## Fucose kinase (FCSK), Felis catus

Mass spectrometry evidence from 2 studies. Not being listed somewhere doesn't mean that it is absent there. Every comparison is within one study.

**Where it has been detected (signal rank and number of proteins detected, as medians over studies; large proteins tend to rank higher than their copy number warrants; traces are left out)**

renal cortex — no. 970 of 2600 (1 study)
renal medulla — no. 1100 of 2400 (1 study)
oocytes — no. 2100 of 3200 (1 study)